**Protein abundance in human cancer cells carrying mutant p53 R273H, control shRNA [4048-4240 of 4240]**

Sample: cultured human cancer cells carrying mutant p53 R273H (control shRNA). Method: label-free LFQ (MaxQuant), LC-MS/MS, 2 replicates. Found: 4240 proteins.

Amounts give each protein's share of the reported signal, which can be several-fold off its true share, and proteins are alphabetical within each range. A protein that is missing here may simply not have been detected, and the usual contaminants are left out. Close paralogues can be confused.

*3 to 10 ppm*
ACSF2 [Q96CM8]; GPHN [Q9NQX3]; MSTO1 [Q9BUK6]; NSMCE3 [Q96MG7]; RAB3D [O95716]; RBBP9 [O75884]; RFT1 [Q96AA3]; SH3GLB2 [Q9NR46]; SNX4 [O95219]; TYSND1 [Q2T9J0]; USP19 [O94966].

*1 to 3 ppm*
ACAP2 [Q15057]; ACP6 [Q9NPH0]; ACSS1 [Q9NUB1]; AKT1S1 [Q96B36]; ALPG/ALPP [P10696]; ANAPC16 [Q96DE5]; ANAPC4 [Q9UJX5]; APPL1 [Q9UKG1]; ARL2 [P36404]; ARSB [P15848]; ATF6B [Q99941]; C17orf75 [Q9HAS0]; CACHD1 [Q5VU97]; CBR4 [Q8N4T8]; CCM2 [Q9BSQ5]; CCNYL1 [Q8N7R7].
CDC42BPB [Q9Y5S2]; CDCA3 [Q99618]; CHD8 [Q9HCK8]; CHEK2 [O96017]; CHTF18 [Q8WVB6]; CIAO2A [Q9H5X1]; CLGN [O14967]; CNOT7 [Q9UIV1]; COG3 [Q96JB2]; CREG1 [O75629]; CUX1 [P39880]; CXXC1 [Q9P0U4]; DCTN5 [Q9BTE1]; DDX11L8/DDX12P/DDX11 [A8MPP1]; DENND10/DENND10P1 [Q8TCE6]; DGKE [P52429].
DLGAP4 [Q9Y2H0]; DNAJB4 [Q9UDY4]; DPCD [Q9BVM2]; DPP7 [Q9UHL4]; DUS3L [Q96G46]; DUSP11 [O75319]; DUSP23 [Q9BVJ7]; EHBP1L1 [Q8N3D4]; EIF4E2 [O60573]; ERCC1 [P07992]; ERLIN2 [O94905]; EXOC2 [Q96KP1]; EXOC8 [Q8IYI6]; FADS1 [O60427]; FADS2 [O95864]; FAM20B [O75063].
FAM83H [Q6ZRV2]; FANCD2 [Q9BXW9]; FRYL [O94915]; FUCA1 [P04066]; GAPVD1 [Q14C86]; GCA [P28676]; GGA3 [Q9NZ52]; GGPS1 [O95749]; GINS3 [Q9BRX5]; GLDC [P23378]; GOLPH3L [Q9H4A5]; GPX1 [P07203]; GSK3A [P49840]; HDAC3 [O15379]; HSPA2 [P54652]; INTS9 [Q9NV88].
ISCA2 [Q86U28]; JMJD1C [Q15652]; KCNK6 [Q9Y257]; KHDC4 [Q7Z7F0]; KIN [O60870]; KLHL4 [Q9C0H6]; LMCD1 [Q9NZU5]; LPCAT4 [Q643R3]; LRRC8D [Q7L1W4]; MAN2B2 [Q9Y2E5]; MANBA [O00462]; MBNL2 [Q5VZF2]; MCUR1 [Q96AQ8]; ME3 [Q16798]; MEAF6 [Q9HAF1]; MED16 [Q9Y2X0].
MED19 [A0JLT2]; MED21 [Q13503]; MED24 [O75448]; MET [P08581]; MFSD5 [Q6N075]; MIOS [Q9NXC5]; MKLN1 [Q9UL63]; MOCS2 [O96007]; MON2 [Q7Z3U7]; MPI [P34949]; MTARC2/MTARC1 [Q969Z3]; MTFP1 [Q9UDX5]; MTIF3 [Q9H2K0]; NAA20 [P61599]; NDUFAF5 [Q5TEU4]; NHLRC3 [Q5JS37].
NIPBL [Q6KC79]; NKAPD1 [Q6ZUT1]; NR2C2AP [Q86WQ0]; PABIR2 [Q7Z309]; PAIP2 [Q9BPZ3]; PARD6B [Q9BYG5]; PDCD4 [Q53EL6]; PIGO [Q8TEQ8]; PIP4K2A/PIP4K2B [P48426]; PLA2G15 [Q8NCC3]; PLEKHF1 [Q96S99]; PMF1 [Q6P1K2]; POLR3G [O15318]; PPP1R11 [O60927]; PPP3R1 [P63098]; PRIM1 [P49642].
PRKAB1 [Q9Y478]; PSMG3 [Q9BT73]; PTPMT1 [Q8WUK0]; PTPN14 [Q15678]; PTPN9 [P43378]; QSOX1 [O00391]; RABGAP1 [Q9Y3P9]; RABL3 [Q5HYI8]; RABL6 [Q3YEC7]; RBFA [Q8N0V3]; RBM15B [Q8NDT2]; RBM45 [Q8IUH3]; RCE1 [Q9Y256]; RINT1 [Q6NUQ1]; RMND1 [Q9NWS8]; RSPRY1 [Q96DX4].
RTKN [Q9BST9]; RWDD1 [Q9H446]; SEC24A [O95486]; SEC24D [O94855]; SERINC3 [Q13530]; SMPD1 [P17405]; SMYD5 [Q6GMV2]; SNRNP27 [Q8WVK2]; SNX8 [Q9Y5X2]; SORL1 [Q92673]; SPAG1 [Q07617]; SRBD1 [Q8N5C6]; SRPK2 [P78362]; STARD3NL [O95772]; STK10 [O94804]; TASOR [Q9UK61].
TBC1D13 [Q9NVG8]; TBC1D23 [Q9NUY8]; TBCC [Q15814]; TGFBI [Q15582]; TIMELESS [Q9UNS1]; TM7SF2 [O76062]; TMEM192 [Q8IY95]; TMEM259 [Q4ZIN3]; TMEM68 [Q96MH6]; TMX4 [Q9H1E5]; TRMT11 [Q7Z4G4]; TRMT2B [Q96GJ1]; TTC14 [Q96N46]; TYMP [P19971]; USP24 [Q9UPU5]; USP8 [P40818].
VPS16 [Q9H269]; VPS36 [Q86VN1]; WASL [O00401]; YIPF4 [Q9BSR8]; YRDC [Q86U90]; ZDHHC3 [Q9NYG2]; ZDHHC6 [Q9H6R6]; ZFP91 [Q96JP5]; ZNF780A [O75290].

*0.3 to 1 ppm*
C1orf122 [Q6ZSJ8]; C1orf50 [Q9BV19]; CNOT11 [Q9UKZ1]; COG2 [Q14746]; COMMD5 [Q9GZQ3]; EXD2 [Q9NVH0]; LAMC2 [Q13753]; LRRC8E [Q6NSJ5]; MYL9 [P24844]; POLE2 [P56282]; RAB43 [Q86YS6]; RASA1 [P20936]; TBPL1 [P62380].